## Protein content of Douglas fir (Pseudotsuga menziesii) roots [1-309 of 3093]

Roots were harvested from Douglas fir, a conifer grown widely for timber. Their total protein was extracted and analysed by label-free shotgun proteomics as part of a survey of twelve organs and tissues. Protein names come from the predicted gene models of the Douglas fir genome, transferred by similarity from other plants.

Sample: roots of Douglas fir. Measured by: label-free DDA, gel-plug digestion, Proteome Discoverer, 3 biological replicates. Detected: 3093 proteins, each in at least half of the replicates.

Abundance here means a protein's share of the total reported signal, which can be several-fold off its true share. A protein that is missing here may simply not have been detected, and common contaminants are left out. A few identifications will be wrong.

| gene or accession | description | share (%) |
| --- | --- | --- |
| PSME_00004940-RA | stromal 70 kDa heat shock-related protein, chloroplastic-like | 1.7 |
| PSME_00015394-RA | glyceraldehyde-3-phosphate dehydrogenase GAPCP2, chloroplastic | 1.5 |
| PSME_00012089-RA | phospholipase D alpha 1-like | 0.92 |
| PSME_00013040-RA | ATP synthase subunit beta, mitochondrial | 0.87 |
| PSME_00037344-RA | 17.6 kDa class I heat shock protein-like | 0.79 |
| PSME_00031528-RA | major allergen Pru ar 1 | 0.74 |
| PSME_00055207-RA | heat shock cognate 70 kDa protein 2-like | 0.74 |
| PSME_00009938-RA | catalase isozyme 1-like | 0.74 |
| PSME_00027607-RA | tubulin beta-1 chain | 0.7 |
| PSME_00044050-RA | peptidyl-prolyl cis-trans isomerase | 0.7 |
| PSME_00050055-RA | probable NAD(P)H dehydrogenase (quinone) FQR1-like 1 | 0.69 |
| PSME_00046007-RA | alpha-1,4-glucan-protein synthase | 0.62 |
| PSME_00011955-RA | enolase 2 | 0.58 |
| PSME_00033903-RA | L-ascorbate peroxidase, cytosolic | 0.56 |
| PSME_00051304-RA | actin-7-like isoform X1 | 0.54 |
| PSME_00039826-RA | probable fructose-bisphosphate aldolase 3, chloroplastic | 0.52 |
| PSME_00007666-RA | 40S ribosomal protein S20-2-like | 0.46 |
| PSME_00025791-RA | triosephosphate isomerase, chloroplastic | 0.43 |
| PSME_00042167-RA | transketolase, chloroplastic | 0.43 |
| PSME_00049016-RA | peroxidase 72-like | 0.42 |
| PSME_00030002-RA | phospho-2-dehydro-3-deoxyheptonate aldolase 2, chloroplastic | 0.41 |
| PSME_00017291-RA | formate dehydrogenase, mitochondrial | 0.38 |
| PSME_00021228-RA | anthocyanidin reductase | 0.37 |
| PSME_00053040-RA | 60S ribosomal L12-like protein | 0.37 |
| PSME_00020262-RA | histone H3.2 | 0.36 |
| PSME_00044294-RA | 60S acidic ribosomal protein P0-like | 0.36 |
| PSME_00003232-RA | isoflavone reductase-like protein | 0.35 |
| PSME_00005196-RA | catalase isozyme 1-like | 0.35 |
| PSME_00049840-RA | heat shock protein 90-2-like | 0.35 |
| PSME_00028718-RA | S-adenosylmethionine synthase 2 | 0.34 |
| PSME_00015081-RA | actin-7-like | 0.34 |
| PSME_00052834-RA | malate dehydrogenase, chloroplastic-like isoform X1 | 0.33 |
| PSME_00007734-RA | 65-kDa microtubule-associated protein 6 | 0.32 |
| PSME_00051002-RA | 7-deoxyloganetin glucosyltransferase-like | 0.31 |
| PSME_00028587-RA | GDP-mannose-3',5'-epimerase | 0.31 |
| PSME_00056527-RA | enolase | 0.31 |
| PSME_00014266-RA | protein disulfide-isomerase like 2-1 | 0.31 |
| PSME_00002038-RA | protein disulfide-isomerase | 0.3 |
| PSME_00019501-RA | mitochondrial outer membrane protein porin of 36 kDa | 0.29 |
| PSME_00026767-RA | glutamine synthetase cytosolic isozyme 1 | 0.29 |
| PSME_00039689-RA | malate dehydrogenase | 0.28 |
| PSME_00037309-RA | 40S ribosomal protein S5 | 0.28 |
| PSME_00000339-RA | 60S ribosomal protein L11-1-like | 0.28 |
| PSME_00040849-RA | ATP synthase F1 subunit 1 (mitochondrion) | 0.28 |
| PSME_00017936-RA | dihydrolipoyllysine-residue acetyltransferase component 2 of pyruvate dehydrogenase complex, mitochondrial-like isoform X2 | 0.26 |
| PSME_00009972-RA | glyceraldehyde-3-phosphate dehydrogenase, cytosolic | 0.26 |
| PSME_00007486-RA | eukaryotic translation initiation factor 3 subunit I | 0.26 |
| PSME_00049252-RA | porin family protein | 0.25 |
| PSME_00023357-RA | 2-hydroxyacyl-CoA lyase | 0.25 |
| PSME_00031527-RA | major allergen Pru ar 1 | 0.24 |
| PSME_00017098-RA | nucleoside diphosphate kinase 1 | 0.24 |
| PSME_00016743-RA | alpha-1,4 glucan phosphorylase L-2 isozyme, chloroplastic/amyloplastic | 0.24 |
| PSME_00030624-RA | peroxidase 12 | 0.24 |
| PSME_00055816-RA |  | 0.24 |
| PSME_00023023-RA | 2,3-bisphosphoglycerate-independent phosphoglycerate mutase | 0.23 |
| PSME_00005557-RA | cucumber peeling cupredoxin | 0.23 |
| PSME_00022272-RA | 3-ketoacyl-acyl carrier protein synthase I isoform 1 | 0.23 |
| PSME_00000091-RA | dihydrolipoyl dehydrogenase, mitochondrial-like | 0.23 |
| PSME_00016232-RA | endoglucanase 23-like | 0.23 |
| PSME_00019022-RA | cysteine synthase | 0.22 |
| PSME_00010622-RA | formin-like protein 20 | 0.22 |
| PSME_00051003-RA | heat shock cognate 70 kDa protein 2 | 0.22 |
| PSME_00025929-RA | peroxidase 5-like | 0.22 |
| PSME_00057090-RA | fasciclin-like arabinogalactan protein 8 | 0.22 |
| PSME_00004950-RA | Adenosine kinase 2 | 0.22 |
| PSME_00054687-RA | guanine nucleotide-binding protein subunit beta-like protein | 0.22 |
| PSME_00007414-RA | heat shock 70 kDa protein, mitochondrial | 0.21 |
| PSME_00016911-RA | NADP-dependent isocitrate dehydrogenase | 0.21 |
| PSME_00011984-RA | 40S ribosomal protein S18 isoform X1 | 0.21 |
| PSME_00050084-RA | 60S ribosomal protein L9 | 0.2 |
| PSME_00033711-RA | triosephosphate isomerase, chloroplastic | 0.2 |
| PSME_00002336-RA | L-ascorbate peroxidase 2 | 0.2 |
| PSME_00037655-RA | GTP-binding nuclear protein Ran-A1 | 0.2 |
| PSME_00012922-RA | probable NAD(P)H dehydrogenase (quinone) FQR1-like 1 | 0.19 |
| PSME_00031401-RA | probable quinone oxidoreductase | 0.19 |
| PSME_00030803-RA | nucleosome assembly protein 1 | 0.19 |
| PSME_00024504-RA | 60S ribosomal protein L22-2 | 0.19 |
| PSME_00003425-RA | naringenin,2-oxoglutarate 3-dioxygenase-like | 0.19 |
| PSME_00049067-RA | 2-methylene-furan-3-one reductase-like | 0.19 |
| PSME_00033899-RA | protein FLX-like 3 | 0.19 |
| PSME_00048222-RA | GDSL esterase/lipase At4g01130 isoform X1 | 0.18 |
| PSME_00016801-RA | mitochondrial dicarboxylate/tricarboxylate transporter DTC | 0.18 |
| PSME_00015897-RA | 60S ribosomal protein L23 | 0.18 |
| PSME_00035461-RA | probable ATP synthase 24 kDa subunit, mitochondrial | 0.18 |
| PSME_00030801-RA | glycine-rich RNA-binding protein GRP1A-like | 0.18 |
| PSME_00055106-RA |  | 0.18 |
| PSME_00003660-RA | tubulin beta chain | 0.17 |
| PSME_00002058-RA | UTP--glucose-1-phosphate uridylyltransferase-like | 0.17 |
| PSME_00013602-RA | probable chalcone--flavonone isomerase 3 | 0.17 |
| PSME_00005810-RA | elongation factor 1-delta-like | 0.17 |
| PSME_00047489-RA | elongation factor 1-alpha isoform 1 | 0.17 |
| PSME_00010812-RA | endoplasmin homolog | 0.17 |
| PSME_00009882-RA | glucose-6-phosphate 1-dehydrogenase, cytoplasmic isoform | 0.16 |
| PSME_00011991-RA | actin-like | 0.16 |
| PSME_00006291-RA | adenylate kinase 4 | 0.16 |
| PSME_00000350-RA | beta-fructofuranosidase 1-like | 0.16 |
| PSME_00037764-RA | peptidyl-prolyl cis-trans isomerase | 0.16 |
| PSME_00007485-RA | actin | 0.16 |
| PSME_00013238-RA | phosphoglucomutase, cytoplasmic 2 | 0.16 |
| PSME_00010125-RA | phenylalanine ammonia-lyase-like | 0.15 |
| PSME_00010903-RA | luminal-binding protein | 0.15 |
| PSME_00013765-RA | aldehyde dehydrogenase family 2 member B4, mitochondrial-like | 0.15 |
| PSME_00026274-RA | formate dehydrogenase, mitochondrial | 0.15 |
| PSME_00044321-RA | isoflavone reductase-like protein | 0.15 |
| PSME_00030056-RA | luminal-binding protein 5 | 0.15 |
| PSME_00002345-RA | aspartate aminotransferase, mitochondrial | 0.15 |
| PSME_00018460-RA | Plant basic secretory protein (BSP) family protein | 0.15 |
| PSME_00014373-RA | thiol protease aleurain-like | 0.15 |
| PSME_00044639-RA | 40S ribosomal protein SA | 0.15 |
| PSME_00013486-RA | ATP synthase subunit gamma, mitochondrial | 0.15 |
| PSME_00000209-RA | ATP-citrate synthase beta chain protein 2 | 0.15 |
| PSME_00042401-RA | phosphoglycerate kinase, chloroplastic | 0.14 |
| PSME_00037724-RA | malate dehydrogenase, chloroplastic | 0.14 |
| PSME_00043108-RA | eukaryotic translation elongation factor, putative | 0.14 |
| PSME_00040367-RA | U2 small nuclear ribonucleoprotein A' isoform X2 | 0.14 |
| PSME_00042951-RA | eukaryotic translation initiation factor 5A-2-like | 0.14 |
| PSME_00056717-RA | fasciclin-like arabinogalactan protein 8 | 0.14 |
| PSME_00005464-RA | peroxiredoxin-2B-like | 0.14 |
| PSME_00003919-RA | GDP-mannose 3,5-epimerase 2 | 0.14 |
| PSME_00036395-RA | NADP-dependent glyceraldehyde-3-phosphate dehydrogenase-like | 0.14 |
| PSME_00050271-RA | pyruvate kinase, cytosolic isozyme | 0.14 |
| PSME_00025967-RA | calreticulin-like | 0.14 |
| PSME_00044021-RA | galactose oxidase | 0.14 |
| PSME_00004272-RA | 20 kDa chaperonin, chloroplastic | 0.14 |
| PSME_00031234-RA | bifunctional 3-dehydroquinate dehydratase/shikimate dehydrogenase, chloroplastic-like | 0.14 |
| PSME_00018575-RA | KH domain-containing protein At4g18375 | 0.14 |
| PSME_00031581-RA | target of Myb protein 1 | 0.14 |
| PSME_00020559-RA | 40S ribosomal protein S27-2 | 0.14 |
| PSME_00033245-RA | dihydroflavonol-4-reductase | 0.14 |
| PSME_00001068-RA | fumarylacetoacetase-like | 0.14 |
| PSME_00054411-RA | proteasome subunit alpha type-4 | 0.13 |
| PSME_00015525-RA | probable tRNA (guanine(26)-N(2))-dimethyltransferase 2 | 0.13 |
| PSME_00002216-RA | formin-like protein 5 | 0.13 |
| PSME_00009560-RA | probable fructokinase-6, chloroplastic | 0.13 |
| PSME_00017817-RA | 40S ribosomal protein S14 | 0.13 |
| PSME_00010844-RA | mitochondrial-processing peptidase subunit alpha-like | 0.13 |
| PSME_00011261-RA | patellin-3-like | 0.13 |
| PSME_00004511-RA | KH domain-containing protein At4g18375-like isoform X2 | 0.13 |
| PSME_00016809-RA | pyruvate dehydrogenase E1 component subunit alpha, mitochondrial | 0.13 |
| PSME_00008710-RA | chaperonin CPN60-like 2, mitochondrial-like | 0.13 |
| PSME_00018263-RA | importin subunit alpha-1 | 0.13 |
| PSME_00002055-RA | pyruvate dehydrogenase E1 component subunit beta-2, mitochondrial | 0.13 |
| PSME_00001771-RA | eukaryotic translation initiation factor 5A-3 | 0.13 |
| PSME_00000801-RA | cyclophilin, putative | 0.13 |
| PSME_00001751-RA | UBP1-associated protein 2C-like | 0.13 |
| PSME_00009009-RA | adenosylhomocysteinase 1-like isoform X1 | 0.12 |
| PSME_00000629-RA | chorismate synthase, chloroplastic isoform X2 | 0.12 |
| PSME_00044328-RA | 14-3-3-like protein | 0.12 |
| PSME_00005683-RA | calreticulin-like | 0.12 |
| PSME_00001582-RA | succinyl-CoA ligase | 0.12 |
| PSME_00036951-RA | UBP1-associated protein 2A-like | 0.12 |
| PSME_00018936-RA | probable rhamnose biosynthetic enzyme 1 | 0.12 |
| PSME_00043791-RA | Tubulin beta-1 chain | 0.12 |
| PSME_00041516-RA | GDSL esterase/lipase At4g01130 isoform X1 | 0.12 |
| PSME_00010183-RA | Triosephosphate isomerase isoform 1 | 0.12 |
| PSME_00005064-RA | protein disulfide isomerase-like 2-3 | 0.12 |
| PSME_00006584-RA | dihydropyrimidine dehydrogenase | 0.12 |
| PSME_00007702-RA | 60S ribosomal protein L28-2-like | 0.12 |
| PSME_00000124-RA | CCR4-NOT transcription complex subunit 10-B-like | 0.12 |
| PSME_00016643-RA | 8-hydroxygeraniol dehydrogenase-like | 0.12 |
| PSME_00005636-RA | pyrophosphate--fructose 6-phosphate 1-phosphotransferase subunit beta | 0.12 |
| PSME_00002998-RA | protein DA1-related 1 | 0.12 |
| PSME_00000777-RA | 40S ribosomal protein S7-like | 0.12 |
| PSME_00000001-RA | Superoxide dismutase | 0.12 |
| PSME_00009881-RA | glucose-6-phosphate 1-dehydrogenase, cytoplasmic isoform | 0.11 |
| PSME_00024031-RA | UF642 l-GalL-responsive protein 1 | 0.11 |
| PSME_00046026-RA | laccase-7-like | 0.11 |
| PSME_00016408-RA | heat shock 70 kDa protein 15-like | 0.11 |
| PSME_00037808-RA | mitochondrial outer membrane protein porin of 34 kDa | 0.11 |
| PSME_00035611-RA | phosphoglucomutase, putative | 0.11 |
| PSME_00016811-RA | pyruvate dehydrogenase E1 component subunit alpha, mitochondrial-like | 0.11 |
| PSME_00047208-RA | glycine-rich RNA-binding protein 3, mitochondrial | 0.11 |
| PSME_00032958-RA | nucleosome assembly protein 1 | 0.11 |
| PSME_00035462-RA | probable ATP synthase 24 kDa subunit, mitochondrial | 0.11 |
| PSME_00010569-RA | proteasome subunit alpha type-3-like | 0.11 |
| PSME_00032468-RA | ubiquitin conjugating enzyme 8, E2 | 0.11 |
| PSME_00010289-RA | succinate dehydrogenase | 0.11 |
| PSME_00044610-RA | putative 12-oxophytodienoate reductase 11 isoform X2 | 0.11 |
| PSME_00001055-RA | 70 kDa peptidyl-prolyl isomerase-like isoform X1 | 0.11 |
| PSME_00004528-RA | cytochrome c1-2, heme protein, mitochondrial | 0.11 |
| PSME_00036125-RA | elongation factor 1-delta-like | 0.11 |
| PSME_00001652-RA | NADH dehydrogenase | 0.11 |
| PSME_00000063-RA | Late embryogenesis abundant protein Lea14-A, putative | 0.11 |
| PSME_00029904-RA | bifunctional aspartate aminotransferase and glutamate/aspartate-prephenate aminotransferase-like | 0.11 |
| PSME_00010184-RA | triosphosphate isomerase-like protein | 0.11 |
| PSME_00018410-RA | Flavonol synthase | 0.11 |
| PSME_00033660-RA | probable histone H2A.7 | 0.11 |
| PSME_00050431-RA | leucoanthocyanidin dioxygenase | 0.11 |
| PSME_00011075-RA | chaperonin CPN60-2, mitochondrial | 0.11 |
| PSME_00037425-RA | transaldolase-like protein | 0.11 |
| PSME_00047882-RA | 14-3-3-like protein | 0.11 |
| PSME_00009413-RA | ran-binding protein 1 homolog b | 0.11 |
| PSME_00022344-RA | phenylalanine ammonia-lyase-like | 0.1 |
| PSME_00013947-RA | hsp70-Hsp90 organizing protein 3 | 0.1 |
| PSME_00016027-RA | peroxidase 12 | 0.1 |
| PSME_00016340-RA | alpha-mannosidase 2x | 0.1 |
| PSME_00007510-RA | GDSL esterase/lipase At4g01130-like | 0.1 |
| PSME_00003827-RA | 3-ketoacyl-CoA thiolase 2, peroxisomal | 0.1 |
| PSME_00004599-RA | alanine--glyoxylate aminotransferase 2 homolog 1, mitochondrial | 0.1 |
| PSME_00000846-RA | D-3-phosphoglycerate dehydrogenase 1, chloroplastic | 0.1 |
| PSME_00036730-RA | glutamate dehydrogenase 1 | 0.1 |
| PSME_00000125-RA | monocopper oxidase-like protein SKU5 | 0.1 |
| PSME_00022650-RA | 26S protease regulatory subunit 6B homolog | 0.1 |
| PSME_00002484-RA | pyrophosphate-dependent phosphofructokinase alpha subunit family protein | 0.1 |
| PSME_00026039-RA | ATP-citrate synthase alpha chain protein 2 | 0.1 |
| PSME_00028857-RA | Soluble inorganic pyrophosphatase | 0.099 |
| PSME_00030732-RA | 60S ribosomal protein L5 | 0.098 |
| PSME_00003087-RA |  | 0.098 |
| PSME_00050958-RA | acetylornithine aminotransferase, mitochondrial-like | 0.097 |
| PSME_00015044-RA | universal stress protein A-like protein | 0.097 |
| PSME_00025463-RA | peptidyl-prolyl cis-trans isomerase CYP20-2, chloroplastic | 0.096 |
| PSME_00019004-RA | LOW QUALITY PROTEIN: GDSL esterase/lipase At4g01130 | 0.095 |
| PSME_00011032-RA | gamma aminobutyrate transaminase 3, chloroplastic | 0.095 |
| PSME_00001340-RA | succinate dehydrogenase | 0.095 |
| PSME_00001765-RA | guanosine nucleotide diphosphate dissociation inhibitor 2 | 0.094 |
| PSME_00036946-RA | KH domain-containing protein At4g18375-like | 0.094 |
| PSME_00010708-RA | glutathione S-transferase F10-like | 0.094 |
| PSME_00024224-RA | 2-methylene-furan-3-one reductase-like | 0.094 |
| PSME_00007725-RA | cell division cycle protein 48 homolog | 0.094 |
| PSME_00007624-RA | N-terminal nucleophile aminohydrolases (Ntn hydrolases) superfamily protein isoform 1 | 0.094 |
| PSME_00018232-RA | proteasome subunit alpha type-7 | 0.094 |
| PSME_00027090-RA | dihydrolipoyllysine-residue succinyltransferase component of 2-oxoglutarate dehydrogenase complex 2, mitochondrial | 0.094 |
| PSME_00027089-RA | dihydrolipoyllysine-residue succinyltransferase component of 2-oxoglutarate dehydrogenase complex 2, mitochondrial-like | 0.093 |
| PSME_00039064-RA | proteasome subunit beta type-7-A | 0.093 |
| PSME_00008887-RA | probable mitochondrial-processing peptidase subunit beta | 0.093 |
| PSME_00005939-RA | calnexin homolog | 0.093 |
| PSME_00003753-RA | 60S ribosomal protein L37a-like isoform X1 | 0.092 |
| PSME_00009870-RA | aspartate aminotransferase, chloroplastic | 0.092 |
| PSME_00000392-RA | copper transport protein ATX1-like | 0.091 |
| PSME_00001070-RA | Alcohol dehydrogenase 1 | 0.09 |
| PSME_00017173-RA | probable aldo-keto reductase 1 | 0.09 |
| PSME_00040346-RA | probable histone H2A.5 | 0.089 |
| PSME_00005306-RA | aconitate hydratase, cytoplasmic | 0.088 |
| PSME_00037795-RA | membrane steroid-binding protein 2-like | 0.088 |
| PSME_00015940-RA | glutathione S-transferase L3-like | 0.088 |
| PSME_00017732-RA | coatomer subunit gamma-2 | 0.088 |
| PSME_00034734-RA | 40S ribosomal protein S17 | 0.087 |
| PSME_00037696-RA | Dihydrolipoamide acetyltransferase component of pyruvate dehydrogenase isoform 3 | 0.087 |
| PSME_00025843-RA | syntaxin-22-like | 0.086 |
| PSME_00028700-RA | dihydrofolate reductase-like | 0.086 |
| PSME_00033619-RA | 12-oxophytodienoate reductase 2-like isoform X1 | 0.086 |
| PSME_00004273-RA | 20 kDa chaperonin, chloroplastic-like | 0.086 |
| PSME_00016437-RA | LIM domain-containing protein WLIM1 isoform X1 | 0.086 |
| PSME_00032906-RA | 20 kDa chaperonin, chloroplastic | 0.086 |
| PSME_00017816-RA | 60S ribosomal protein L10a-1-like | 0.086 |
| PSME_00021389-RA | mitochondrial phosphate carrier protein 3, mitochondrial | 0.085 |
| PSME_00002687-RA | L-ascorbate oxidase homolog | 0.085 |
| PSME_00005336-RA | dynamin-2A-like | 0.085 |
| PSME_00033636-RA | 60S ribosomal protein L18a | 0.084 |
| PSME_00001906-RA | 2-oxoacid-dependent dioxygenase | 0.084 |
| PSME_00027719-RA | uv excision repair protein rad23, putative | 0.084 |
| PSME_00005505-RA | nitrile-specifier protein 5 | 0.083 |
| PSME_00013000-RA | 40S ribosomal protein S12-like | 0.083 |
| PSME_00049291-RA | profilin-1 | 0.083 |
| PSME_00039876-RA | early nodulin-like protein 2 | 0.083 |
| PSME_00011516-RA | Strictosidine synthase-like 3 | 0.082 |
| PSME_00047236-RA | probable phosphoglucomutase-2 isoform X3 | 0.082 |
| PSME_00004177-RA | V-type proton ATPase catalytic subunit A | 0.082 |
| PSME_00052764-RA | histone H2AX | 0.082 |
| PSME_00012821-RA | Uncharacterized protein isoform 3 | 0.082 |
| PSME_00047298-RA | aldose 1-epimerase-like | 0.082 |
| PSME_00005334-RA | actin | 0.082 |
| PSME_00015562-RA | nucleoside diphosphate kinase 3-like | 0.081 |
| PSME_00015054-RA | ATP-dependent zinc metalloprotease FTSH, chloroplastic | 0.081 |
| PSME_00038015-RA | ankyrin repeat domain-containing protein 2 | 0.081 |
| PSME_00005507-RA | peroxidase 12-like | 0.08 |
| PSME_00030425-RA | Protein disulfide-isomerase | 0.08 |
| PSME_00025749-RA | proliferation-associated protein 2G4 isoform X1 | 0.08 |
| PSME_00005905-RA | serine carboxypeptidase-like protein | 0.079 |
| PSME_00001496-RA | cyclase-associated protein 1 | 0.078 |
| PSME_00036632-RA | eukaryotic translation initiation factor isoform 4G-1-like | 0.078 |
| PSME_00037095-RA | mitochondrial outer membrane protein porin 5 | 0.078 |
| PSME_00033280-RA | importin alpha, putative | 0.078 |
| PSME_00021883-RA | probable aldo-keto reductase 4 | 0.078 |
| PSME_00031420-RA | protein BONZAI 1-like | 0.077 |
| PSME_00055516-RA | Flavonoid 3'-hydroxylase isoform 2 | 0.077 |
| PSME_00013613-RA | GTP-binding nuclear protein Ran1B isoform X1 | 0.077 |
| PSME_00050468-RA | germin-like protein 12-2 | 0.076 |
| PSME_00006195-RA | 26S proteasome non-ATPase regulatory subunit 12 homolog A isoform X1 | 0.075 |
| PSME_00028107-RA | UDP-glucose 6-dehydrogenase 4 | 0.075 |
| PSME_00013763-RA | chalcone synthase 1 | 0.075 |
| PSME_00002671-RA | 60S ribosomal protein L23a-like | 0.075 |
| PSME_00046745-RA | malate dehydrogenase, mitochondrial-like | 0.075 |
| PSME_00041328-RA | poly(rC)-binding-like protein | 0.074 |
| PSME_00001930-RA | alanine aminotransferase 2 | 0.074 |
| PSME_00009233-RA | superoxide dismutase | 0.073 |
| PSME_00046128-RA | anthocyanidin reductase | 0.073 |
| PSME_00026727-RA | peroxidase 36-like | 0.072 |
| PSME_00008711-RA | proteasome subunit alpha type-2-B | 0.072 |
| PSME_00044770-RA | 40S ribosomal protein S11 isoform X2 | 0.072 |
| PSME_00005065-RA | protein disulfide isomerase-like 2-3 | 0.072 |
| PSME_00049980-RA | peroxidase 56-like, partial | 0.072 |
| PSME_00044756-RA | cysteine proteinase inhibitor 12-like | 0.072 |
| PSME_00040767-RA | 60S ribosomal protein L7-2 | 0.071 |
| PSME_00025702-RA | acetyl-CoA acetyltransferase, cytosolic 1 | 0.071 |
| PSME_00003829-RA |  | 0.071 |
| PSME_00023289-RA | dynamin-related protein 1E | 0.071 |
| PSME_00042985-RA | purple acid phosphatase 23 isoform X1 | 0.07 |
| PSME_00010469-RA | nuclear transport factor 2 | 0.07 |
| PSME_00016821-RA | 40S ribosomal protein S28 | 0.07 |
| PSME_00008973-RA |  | 0.07 |
| PSME_00010101-RA | obg-like ATPase 1-like | 0.07 |
| PSME_00031568-RA | quinone oxidoreductase PIG3 | 0.07 |
| PSME_00000862-RA | glutathione S-transferase L3-like isoform X1 | 0.07 |
| PSME_00000058-RA | chaperonin 60 subunit beta 2, chloroplastic isoform X2 | 0.07 |
| PSME_00047352-RA | peroxidase 27-like | 0.069 |
| PSME_00020297-RA | acid phosphatase, putative | 0.069 |
| PSME_00020743-RA | 3-phosphoshikimate 1-carboxyvinyltransferase 2 | 0.069 |
| PSME_00008789-RA | pyruvate kinase, cytosolic isozyme | 0.069 |

Glycolytic enzymes, chaperones (stromal HSP70, HSC70, HSP90 and a small 17.6 kDa heat-shock protein) and cytoskeletal proteins such as tubulin and actin are prominent, along with many ribosomal proteins. A PR-10-type protein (annotated as the allergen Pru ar 1) and a peroxidase 72-like protein rank high. So does anthocyanidin reductase, an enzyme of proanthocyanidin synthesis.